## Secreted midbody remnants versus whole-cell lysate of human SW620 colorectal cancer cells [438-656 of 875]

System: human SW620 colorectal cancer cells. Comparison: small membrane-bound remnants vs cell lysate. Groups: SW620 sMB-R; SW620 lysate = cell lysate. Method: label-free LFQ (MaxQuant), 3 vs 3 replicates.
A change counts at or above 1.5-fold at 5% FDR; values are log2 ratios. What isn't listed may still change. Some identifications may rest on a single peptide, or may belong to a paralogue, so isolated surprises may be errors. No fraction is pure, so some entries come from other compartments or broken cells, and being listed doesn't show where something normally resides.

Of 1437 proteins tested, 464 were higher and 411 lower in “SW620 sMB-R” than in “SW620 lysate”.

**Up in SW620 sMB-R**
S100A10 (Protein S100-A10) [P60903]; +1.9, 3/3 agree
ACTN4 (Alpha-actinin-4) [O43707]; +1.9, 3/3 agree
ACTN1 (Alpha-actinin-1) [P12814]; +1.9, 3/3 agree
VIL1 (Villin-1) [P09327]; +1.9, 3/3 agree
ARPC2 (Actin-related protein 2/3 complex subunit 2) [O15144]; +1.9, 3/3 agree
PLCB3 (1-phosphatidylinositol 4,5-bisphosphate phosphodiesterase beta-3) [Q01970]; +1.9, 3/3 agree
SLC12A2 (Solute carrier family 12 member 2) [P55011]; +1.9, 3/3 agree
ACTG1 (Actin, cytoplasmic 2) [P63261]; +1.9, 3/3 agree
CAB39 (Calcium-binding protein 39) [Q9Y376]; +1.8, 3/3 agree
EPB41 (Protein 4.1) [P11171]; +1.8, 3/3 agree
EXOC7 (Exocyst complex component 7) [Q9UPT5]; +1.8, 3/3 agree
MYADM (Myeloid-associated differentiation marker) [Q96S97]; +1.8, 3/3 agree
CTNNA1 (Catenin alpha-1) [P35221]; +1.8, 3/3 agree
RAB22A (Ras-related protein Rab-22A) [Q9UL26]; +1.8, 3/3 agree
SNX9 (Sorting nexin-9) [Q9Y5X1]; +1.8, 3/3 agree
ARPC4-TTLL3 (Actin-related protein 2/3 complex subunit 4) [F8WCF6]; +1.8, 3/3 agree
PKP2 (Plakophilin-2) [Q99959]; +1.7, 3/3 agree
EEF1A2 (Elongation factor 1-alpha 2) [Q05639]; +1.7, 3/3 agree
FLOT2 (Flotillin-2 (HCG1998851, isoform CRA_h)) [J3QLD9]; +1.7, 3/3 agree
TUBA1A (Tubulin alpha-1A chain) [Q71U36]; +1.7, 3/3 agree
VASP (Vasodilator-stimulated phosphoprotein) [P50552]; +1.7, 3/3 agree
BSG (Basigin) [P35613]; +1.7, 3/3 agree
PFKL (ATP-dependent 6-phosphofructokinase, liver type) [P17858]; +1.7, 3/3 agree
LCP1 (Plastin-2) [P13796]; +1.7, 3/3 agree
STK24 (Serine/threonine-protein kinase 24 (cDNA FLJ61159, highly similar to Serine/threonine-protein kinase 24 (EC 2.7.11.1))) [B4DR80]; +1.6, 3/3 agree
DOCK6 (Dedicator of cytokinesis protein 6) [Q96HP0]; +1.6, 3/3 agree
WDR1 (WD repeat-containing protein 1) [O75083]; +1.6, 3/3 agree
ASNS (Asparagine synthetase [glutamine-hydrolyzing]) [P08243]; +1.6, 3/3 agree
MYL6 (Myosin light polypeptide 6) [P60660]; +1.6, 3/3 agree
ARPC5 (Actin-related protein 2/3 complex subunit 5) [O15511]; +1.6, 3/3 agree
RSU1 (Ras suppressor protein 1) [Q15404]; +1.6, 3/3 agree
LIN7C (Protein lin-7 homolog C) [Q9NUP9]; +1.6, 3/3 agree
TSG101 (Tumor susceptibility gene 101 protein) [Q99816]; +1.6, 3/3 agree
IDH1 (Isocitrate dehydrogenase [NADP] cytoplasmic) [O75874]; +1.6, 3/3 agree
PFKM (ATP-dependent 6-phosphofructokinase, muscle type) [P08237]; +1.6, 3/3 agree
PGK1 (Phosphoglycerate kinase 1) [P00558]; +1.6, 3/3 agree
TJP2 (Tight junction protein 2) [Q9UDY2]; +1.5, 3/3 agree
SEPTIN7 (Septin-7) [E7ES33]; +1.5, 3/3 agree
MAP2K1 (Dual specificity mitogen-activated protein kinase kinase 1) [Q02750]; +1.5, 3/3 agree
ARPC3 (Actin-related protein 2/3 complex subunit 3) [O15145]; +1.5, 3/3 agree
CSRP1 (Cysteine and glycine-rich protein 1) [P21291]; +1.5, 3/3 agree
TJP1 (Tight junction protein ZO-1) [A0A087X0K9]; +1.5, 3/3 agree
LASP1 (LIM and SH3 domain protein 1) [Q14847]; +1.5, 3/3 agree
CAPZA1 (F-actin-capping protein subunit alpha-1) [P52907]; +1.5, 3/3 agree
PDCD10 (Programmed cell death protein 10) [Q9BUL8]; +1.5, 3/3 agree
ACTC1 (Actin, alpha cardiac muscle 1) [P68032]; +1.5, 3/3 agree
ALDOC (Fructose-bisphosphate aldolase C) [P09972]; +1.5, 3/3 agree
DSTN (Destrin) [P60981]; +1.5, 3/3 agree
PYGB (Glycogen phosphorylase, brain form) [P11216]; +1.5, 3/3 agree
S100A6 (Protein S100 (S100 calcium-binding protein)) [R4GN98]; +1.4, 3/3 agree
IARS1 (Isoleucine--tRNA ligase, cytoplasmic) [P41252]; +1.4, 3/3 agree
S100A4 (Protein S100-A4) [P26447]; +1.4, 3/3 agree
ANXA2 (Annexin A2) [P07355]; +1.4, 3/3 agree
CORO1B (Coronin-1B) [Q9BR76]; +1.4, 3/3 agree
PHYHIPL (Phytanoyl-CoA hydroxylase-interacting protein-like) [Q96FC7]; +1.4, 3/3 agree
SEPTIN11 (Septin 11, isoform CRA_b (Septin-11)) [D6RGI3]; +1.4, 3/3 agree
ACTR1A (Alpha-centractin) [P61163]; +1.4, 3/3 agree
EPB41L2 (Band 4.1-like protein 2) [E9PHY5]; +1.4, 3/3 agree
FIBP (Acidic fibroblast growth factor intracellular-binding protein) [O43427]; +1.4, 3/3 agree
DYNC1H1 (Cytoplasmic dynein 1 heavy chain 1) [Q14204]; +1.4, 3/3 agree
MSN (Moesin) [P26038]; +1.4, 3/3 agree
EPRS1 (Bifunctional glutamate/proline--tRNA ligase) [P07814]; +1.4, 3/3 agree
TMOD3 (Tropomodulin-3) [Q9NYL9]; +1.3, 3/3 agree
USP9X (Ubiquitin carboxyl-terminal hydrolase 9X) [Q93008]; +1.3, 3/3 agree
TWF2 (Twinfilin-2) [Q6IBS0]; +1.3, 3/3 agree
AARS1 (Alanine--tRNA ligase, cytoplasmic) [P49588]; +1.3, 3/3 agree
RHOA (Transforming protein RhoA) [P61586]; +1.3, 3/3 agree
GMDS (GDP-mannose 4,6 dehydratase) [O60547]; +1.3, 3/3 agree
VPS28 (Vacuolar protein sorting-associated protein 28 homolog) [Q9UK41]; +1.3, 3/3 agree
MYL1 (Myosin light chain 1/3, skeletal muscle isoform) [P05976]; +1.3, 3/3 agree

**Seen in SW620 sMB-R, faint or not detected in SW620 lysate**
ABCC4 (ATP-binding cassette sub-family C member 4) [O15439]; 3/3 replicates
ROBO1 (Roundabout homolog 1) [Q9Y6N7]; 3/3 replicates
MPZL1 (Myelin protein zero-like protein 1) [O95297]; 3/3 replicates
FAM234A (Protein FAM234A) [Q9H0X4]; 3/3 replicates
SEC23B (Protein transport protein Sec23B) [Q15437]; 3/3 replicates
TMEM30A (Cell cycle control protein 50A) [Q9NV96]; 3/3 replicates
MET (Hepatocyte growth factor receptor) [P08581]; 3/3 replicates
SLC5A6 (Sodium-dependent multivitamin transporter) [Q9Y289]; 3/3 replicates
LMCD1 (LIM and cysteine-rich domains protein 1) [Q9NZU5]; 3/3 replicates
CUTA (Protein CutA) [O60888]; 3/3 replicates
PPFIA1 (Liprin-alpha-1) [Q13136]; 3/3 replicates
PDZD11 (PDZ domain-containing protein 11) [Q5EBL8]; 3/3 replicates
IDI1 (Isopentenyl-diphosphate Delta-isomerase 1) [Q13907]; 3/3 replicates
SLC38A1 (Sodium-coupled neutral amino acid transporter 1) [F8VX04]; 3/3 replicates
ATP6V1H (ATPase, H+ transporting, lysosomal 50/57kDa, V1 subunit H, isoform CRA_c (V-type proton ATPase subunit H)) [G3V126]; 3/3 replicates
DCUN1D3 (DCN1-like protein 3) [Q8IWE4]; 3/3 replicates
LRCH1 (Leucine-rich repeat and calponin homology domain-containing protein 1) [Q9Y2L9]; 3/3 replicates
CTDSP1 (Carboxy-terminal domain RNA polymerase II polypeptide A small phosphatase 1) [H7C270]; 3/3 replicates
PTPRK (Receptor-type tyrosine-protein phosphatase kappa) [Q5TG12]; 3/3 replicates
GPC1 (Glypican-1) [P35052]; 3/3 replicates
EXOC5 (Exocyst complex component 5) [O00471]; 3/3 replicates
P4HA1 (Prolyl 4-hydroxylase subunit alpha-1) [P13674]; 3/3 replicates
ADGRG1 (Adhesion G-protein coupled receptor G1) [Q9Y653]; 3/3 replicates
MTMR1 (Myotubularin-related protein 1) [F8WA39]; 3/3 replicates
SHKBP1 (SH3KBP1 binding protein 1, isoform CRA_c (SH3KBP1-binding protein 1)) [M0R2P6]; 3/3 replicates
TESC (Calcineurin B homologous protein 3) [Q96BS2]; 3/3 replicates
PTPN11 (Tyrosine-protein phosphatase non-receptor type 11) [Q06124]; 3/3 replicates
KYAT1 (Kynurenine--oxoglutarate transaminase 1) [B7Z4W5]; 3/3 replicates
PRKAG1 (5'-AMP-activated protein kinase subunit gamma-1) [F8VYY9]; 3/3 replicates
ITGA7 (Integrin alpha-7) [J3KNV4]; 3/3 replicates
NPTN (Neuroplastin) [Q9Y639]; 3/3 replicates
ATP2B1 (Plasma membrane calcium-transporting ATPase 1) [P20020]; 3/3 replicates
FMNL1 (Formin-like protein 1) [O95466]; 3/3 replicates
PLXNA1 (Plexin-A1) [Q9UIW2]; 3/3 replicates
PEPD (Xaa-Pro dipeptidase) [P12955]; 3/3 replicates
ARRDC1 (Arrestin domain-containing protein 1) [Q8N5I2]; 3/3 replicates
MOGS (Mannosyl-oligosaccharide glucosidase) [Q13724]; 3/3 replicates
MVP (Major vault protein) [Q14764]; 3/3 replicates
GALE (UDP-glucose 4-epimerase) [Q14376]; 3/3 replicates
LLGL1 (Lethal(2) giant larvae protein homolog 1) [Q15334]; 3/3 replicates
PRMT3 (Protein arginine N-methyltransferase 3) [O60678]; 3/3 replicates
SLC12A4 (Solute carrier family 12 member 4) [Q9UP95]; 3/3 replicates
SLC26A6 (Solute carrier family 26 member 6 (Solute carrier family 26, member 6, isoform CRA_i)) [G3XAC1]; 3/3 replicates
EXOC3 (Exocyst complex component 3) [O60645]; 3/3 replicates
TBC1D10B (TBC1 domain family member 10B) [Q4KMP7]; 3/3 replicates
TUBGCP3 (Gamma-tubulin complex component 3) [Q96CW5]; 3/3 replicates
TRIO (Triple functional domain protein) [E7EWP2]; 3/3 replicates
RASA2 (Ras GTPase-activating protein 2) [Q15283]; 3/3 replicates
RICTOR (Rapamycin-insensitive companion of mTOR) [Q6R327]; 3/3 replicates
PLCD1 (1-phosphatidylinositol 4,5-bisphosphate phosphodiesterase delta-1) [P51178]; 3/3 replicates
SMPDL3B (Acid sphingomyelinase-like phosphodiesterase 3b) [F8VWW8]; 3/3 replicates
MEAK7 (MTOR-associated protein MEAK7) [Q6P9B6]; 3/3 replicates
CHMP6 (Charged multivesicular body protein 6) [Q96FZ7]; 3/3 replicates
SLC7A6 (Y+L amino acid transporter 2) [Q92536]; 3/3 replicates
NAGK (N-acetyl-D-glucosamine kinase) [C9JEV6]; 3/3 replicates
CD4 (T-cell surface glycoprotein CD4) [P01730]; 3/3 replicates
ADAM17 (Disintegrin and metalloproteinase domain-containing protein 17) [P78536]; 3/3 replicates
RPS6KA1 (Ribosomal protein S6 kinase (EC 2.7.11.1)) [E9PGT3]; 3/3 replicates
PIP4K2A (Phosphatidylinositol 5-phosphate 4-kinase type-2 alpha) [P48426]; 3/3 replicates
PVR (Poliovirus receptor) [A0A0A0MSA9]; 3/3 replicates
CNNM3 (Metal transporter CNNM3) [Q8NE01]; 3/3 replicates
LNPEP (Leucyl-cystinyl aminopeptidase) [Q9UIQ6]; 3/3 replicates
DEPDC7 (DEP domain-containing protein 7) [Q96QD5]; 3/3 replicates
CD44 (CD44 antigen) [P16070]; 3/3 replicates
COMMD3 (COMM domain-containing protein 3) [Q9UBI1]; 3/3 replicates
AGL (Glycogen debranching enzyme) [P35573]; 3/3 replicates
L1CAM (Neural cell adhesion molecule L1) [P32004]; 3/3 replicates
PANX1 (Pannexin-1) [Q96RD7]; 3/3 replicates
AACS (Acetoacetyl-CoA synthetase) [Q86V21]; 3/3 replicates
EXOC6 (Exocyst complex component) [E7EW84]; 3/3 replicates

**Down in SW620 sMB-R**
MAGOHB (Protein mago nashi homolog 2) [Q96A72]; -2.1, 2/2 agree
EIF4G1 (Eukaryotic translation initiation factor 4 gamma 1) [E7EX73]; -2.1, 3/3 agree
STMN1 (Stathmin) [P16949]; -2.1, 3/3 agree
FEN1 (Flap endonuclease 1) [P39748]; -2.1, 3/3 agree
RPS10 (Small ribosomal subunit protein eS10) [P46783]; -2.1, 3/3 agree
TRAP1 (Heat shock protein 75 kDa, mitochondrial) [Q12931]; -2.1, 2/2 agree
RCC2 (Protein RCC2) [Q9P258]; -2.0, 3/3 agree
H2BC12L (Histone H2B type F-S) [P57053]; -2.0, 3/3 agree
ECI1 (Enoyl-CoA delta isomerase 1, mitochondrial) [P42126]; -2.0, 2/2 agree
DDX39B (Spliceosome RNA helicase DDX39B) [Q13838]; -2.0, 3/3 agree
U2AF1L5 (Splicing factor U2AF 35 kDa subunit-like protein (U2 small nuclear RNA auxiliary factor 1-like protein 5)) [P0DN76]; -2.0, 2/2 agree
PSMB4 (Proteasome subunit beta type-4) [P28070]; -2.0, 3/3 agree
HSD17B10 (3-hydroxyacyl-CoA dehydrogenase type-2) [Q99714]; -2.0, 3/3 agree
VDAC3 (Non-selective voltage-gated ion channel VDAC3) [Q9Y277]; -2.0, 2/2 agree
ATP5F1C (ATP synthase F(1) complex subunit gamma, mitochondrial) [P36542]; -2.0, 2/2 agree
C1QBP (Complement component 1 Q subcomponent-binding protein, mitochondrial) [Q07021]; -2.0, 3/3 agree
NACA (Nascent polypeptide-associated complex subunit alpha) [F8VZJ2]; -2.0, 3/3 agree
RPL23A (Large ribosomal subunit protein uL23) [P62750]; -2.0, 3/3 agree
CHORDC1 (Cysteine and histidine-rich domain-containing protein 1) [Q9UHD1]; -1.9, 3/3 agree
RBBP7 (Histone-binding protein RBBP7) [Q16576]; -1.9, 3/3 agree
SRSF2 (Serine/arginine-rich-splicing factor 2) [J3QL05]; -1.9, 2/2 agree
KRT19 (Keratin, type I cytoskeletal 19) [P08727]; -1.9, 3/3 agree
RNPS1 (RNA binding protein S1, serine-rich domain, isoform CRA_c (RNA-binding protein with serine-rich domain 1)) [H3BPG5]; -1.9, 2/2 agree
SLC25A3 (Solute carrier family 25 member 3) [Q00325]; -1.9, 2/2 agree
RPS27A (Ubiquitin-ribosomal protein eS31 fusion protein) [P62979]; -1.9, 3/3 agree
HNRNPK (Heterogeneous nuclear ribonucleoprotein K) [P61978]; -1.8, 3/3 agree
SRSF3 (Serine/arginine-rich splicing factor 3) [P84103]; -1.8, 3/3 agree
H2AC20 (Histone H2A type 2-C) [Q16777]; -1.8, 3/3 agree
HNRNPD (Heterogeneous nuclear ribonucleoprotein D0) [Q14103]; -1.8, 3/3 agree
TOMM22 (Mitochondrial import receptor subunit TOM22 homolog) [Q9NS69]; -1.8, 2/2 agree
PSME3 (Proteasome activator complex subunit 3) [P61289]; -1.8, 2/2 agree
HNRNPA2B1 (Heterogeneous nuclear ribonucleoproteins A2/B1) [P22626]; -1.8, 3/3 agree
PFAS (Phosphoribosylformylglycinamidine synthase) [O15067]; -1.8, 3/3 agree
BUB3 (Mitotic checkpoint protein BUB3) [J3QT28]; -1.8, 2/2 agree
TOMM40 (Mitochondrial import receptor subunit TOM40 homolog) [O96008]; -1.8, 2/2 agree
ECHS1 (Enoyl-CoA hydratase, mitochondrial) [P30084]; -1.7, 3/3 agree
HNRNPDL (Heterogeneous nuclear ribonucleoprotein D-like) [O14979]; -1.7, 3/3 agree
PGAM5 (Serine/threonine-protein phosphatase PGAM5, mitochondrial) [Q96HS1]; -1.7, 2/2 agree
PDHB (Pyruvate dehydrogenase E1 component subunit beta, mitochondrial) [P11177]; -1.7, 2/2 agree
FKBP3 (Peptidyl-prolyl cis-trans isomerase FKBP3) [Q00688]; -1.7, 3/3 agree
PSMB3 (Proteasome subunit beta type-3) [P49720]; -1.7, 3/3 agree
GMPS (GMP synthase [glutamine-hydrolyzing]) [P49915]; -1.7, 3/3 agree
NOLC1 (Nucleolar and coiled-body phosphoprotein 1) [Q14978]; -1.7, 2/2 agree
IDH3A (Isocitrate dehydrogenase) [H0YMU3]; -1.7, 2/2 agree
AIFM1 (Apoptosis-inducing factor 1, mitochondrial) [O95831]; -1.6, 3/3 agree
RPL30 (60S ribosomal protein L30) [E5RI99]; -1.6, 3/3 agree
AK2 (Adenylate kinase 2, mitochondrial (AK 2) (EC 2.7.4.3) (ATP-AMP transphosphorylase 2) (ATP:AMP phosphotransferase) (Adenylate monophosphate kinase)) [F8W1A4]; -1.6, 3/3 agree
DIS3 (Exosome complex exonuclease RRP44) [Q9Y2L1]; -1.6, 3/3 agree
SRSF1 (Serine/arginine-rich-splicing factor 1 (Splicing factor, arginine/serine-rich 1 (Splicing factor 2, alternate splicing factor), isoform CRA_g)) [J3KTL2]; -1.6, 3/3 agree
RPS19 (Small ribosomal subunit protein eS19) [P39019]; -1.6, 3/3 agree
DDB1 (DNA damage-binding protein 1) [Q16531]; -1.6, 3/3 agree
PCBP1 (Poly(rC)-binding protein 1) [Q15365]; -1.6, 3/3 agree
SF3B1 (Splicing factor 3B subunit 1) [O75533]; -1.6, 3/3 agree
SFXN1 (Sideroflexin-1) [Q9H9B4]; -1.6, 2/2 agree
HNRNPH3 (Heterogeneous nuclear ribonucleoprotein H3) [P31942]; -1.5, 3/3 agree
HNRNPA1 (Heterogeneous nuclear ribonucleoprotein A1) [F8W6I7]; -1.5, 3/3 agree
UBE2I (SUMO-conjugating enzyme UBC9) [H3BPC4]; -1.5, 3/3 agree
SF3B3 (Splicing factor 3B subunit 3) [Q15393]; -1.5, 3/3 agree
SRSF9 (Serine/arginine-rich splicing factor 9) [Q13242]; -1.5, 2/2 agree
TOMM34 (Mitochondrial import receptor subunit TOM34) [Q15785]; -1.5, 2/2 agree
MTCH2 (Mitochondrial carrier homolog 2) [Q9Y6C9]; -1.5, 2/2 agree
EIF3J (Eukaryotic translation initiation factor 3 subunit J) [O75822]; -1.5, 3/3 agree
COX5B (Cytochrome c oxidase subunit 5B, mitochondrial) [P10606]; -1.5, 2/2 agree
PABPC1 (Polyadenylate-binding protein 1) [P11940]; -1.5, 3/3 agree
TBCA (Tubulin-specific chaperone A) [E5RIW3]; -1.5, 3/3 agree
AASDHPPT (L-aminoadipate-semialdehyde dehydrogenase-phosphopantetheinyl transferase) [Q9NRN7]; -1.5, 3/3 agree
SLC25A13 (Electrogenic aspartate/glutamate antiporter SLC25A13, mitochondrial) [Q9UJS0]; -1.4, 2/2 agree
TPD52L2 (Tumor protein D54) [O43399]; -1.4, 3/3 agree
PSMA4 (Proteasome subunit alpha type (EC 3.4.25.1)) [H0YMZ1]; -1.4, 3/3 agree
PYCR1 (Pyrroline-5-carboxylate reductase 1, mitochondrial) [P32322]; -1.4, 2/2 agree

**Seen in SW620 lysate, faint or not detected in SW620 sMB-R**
CHCHD3 (MICOS complex subunit) [C9JRZ6]; 3/3 replicates
RPA2 (Replication protein A 32 kDa subunit) [P15927]; 3/3 replicates
GAR1 (H/ACA ribonucleoprotein complex subunit 1) [Q9NY12]; 3/3 replicates
RFC4 (Replication factor C subunit 4) [P35249]; 3/3 replicates
PAPOLA (Poly(A) polymerase alpha) [G3XAH6]; 3/3 replicates
TBL3 (Transducin beta-like protein 3) [J3KNP2]; 3/3 replicates
SMU1 (WD40 repeat-containing protein SMU1) [Q2TAY7]; 3/3 replicates
NDUFB9 (NADH dehydrogenase [ubiquinone] 1 beta subcomplex subunit 9) [E9PH64]; 3/3 replicates
DDX46 (Probable ATP-dependent RNA helicase DDX46) [Q7L014]; 3/3 replicates